Felis catus D-lactate dehydrogenase (cytochrome) (LDHD)

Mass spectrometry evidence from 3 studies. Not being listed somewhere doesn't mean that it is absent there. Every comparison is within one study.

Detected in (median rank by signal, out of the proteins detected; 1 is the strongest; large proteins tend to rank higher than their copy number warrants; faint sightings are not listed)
  renal medulla  #350 of 2400 (1 study)
  renal cortex  #380 of 2600 (1 study)
  skeletal muscle  #380 of 2100 (1 study)
  brain  #830 of 1300 (1 study)